== LOC366772 (BWK3), Rattus norvegicus [Q5VLR6] ==

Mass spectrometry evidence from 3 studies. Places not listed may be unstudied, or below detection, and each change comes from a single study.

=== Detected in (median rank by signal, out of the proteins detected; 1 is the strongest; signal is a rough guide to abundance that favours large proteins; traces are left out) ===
* periodontal ligament | rank 130 of 600 (1 study)
* blood plasma | rank 120 of 190 (1 study)

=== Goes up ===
* bile acid diet (1% w/w, 10 days) vs control diet [colonic epithelial cells isolated from male Wistar Munich rats]: 1.6× (n=5)